**GCG1 – Glutathione-specific gamma-glutamylcyclotransferase, Saccharomyces cerevisiae**

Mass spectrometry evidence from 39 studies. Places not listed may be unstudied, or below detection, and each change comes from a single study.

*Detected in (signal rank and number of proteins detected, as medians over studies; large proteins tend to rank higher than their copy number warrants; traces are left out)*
cultured cells [no. 2000 of 3600 (32 studies, middle half 1700 to 2300)]

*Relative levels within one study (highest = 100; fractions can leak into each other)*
fractions of cultured cells: 30 kDa filter retentate 100, 50 kDa filter retentate 42, 100 kDa filter retentate 27

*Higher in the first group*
spe1 deletion vs wild type, both under 6 h nitrogen starvation [Saccharomyces cerevisiae BY4741 yeast cells]: 2.6x (n=4)
UPF3 deletion vs wild type [Saccharomyces cerevisiae cells]: 1.6x (n=4)
atg13 deletion vs wild type, both under nitrogen starvation [Saccharomyces cerevisiae W303-derived yeast cells]: 1.6x (n=3)
atg13 pho81 double deletion vs wild type, both under nitrogen starvation [Saccharomyces cerevisiae W303-derived yeast cells]: 1.6x (n=3)
desiccated and rehydrated soluble fraction vs total lysate [clarified lysate of Saccharomyces cerevisiae BY4742 cells from log-phase culture]: 1.9x (n=3)
antimycin A vs no antimycin A, 20 h glucose starvation [haploid Saccharomyces cerevisiae cells grown in SCD medium]: 2x (n=4)

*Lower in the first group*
46 °C for 30 min vs 25 °C [soluble fraction of Saccharomyces cerevisiae cultures]: quantified only in 25 °C (n=3)
42 °C for 60 min vs 25 °C, wild type [Saccharomyces cerevisiae cells]: quantified only in WT soluble 25C (n=3)
42 °C for 60 min vs 25 °C, Hsf1-depleted Msn2/4-deleted cells [Saccharomyces cerevisiae cells]: quantified only in Mutant soluble 25C (n=3)
37 °C for 60 min vs 25 °C, Hsf1-depleted Msn2/4-deleted cells [Saccharomyces cerevisiae cells]: quantified only in Mutant soluble 25C (n=3)
2 h glycerol at 37°C vs glucose, wild type [Saccharomyces cerevisiae BY4741 cells]: 3.2x (n=4)
ethanol vs glucose as carbon source, wild type [Saccharomyces cerevisiae cells]: 3.8x (n=4)
oleate vs glucose as carbon source [whole cells of Saccharomyces cerevisiae strain BY4741]: 1.9x (n=4)
glucose starvation in SC medium for 20 h vs exponential growth in glucose medium [haploid Saccharomyces cerevisiae cells grown in SCD medium]: 1.7x (n=4)

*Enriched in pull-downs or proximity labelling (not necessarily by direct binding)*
HA-PUB1 mutant N pull-down vs background control pull-down [anti-HA pull-downs from Saccharomyces cerevisiae cell lysates]: 2.5x (n=5)
Mcm4-GFP pull-down vs untagged control, both untreated [GFP-trap pull-downs from Saccharomyces cerevisiae W303 cells]: quantified only in Mcm4-GFP, untreated (n=4)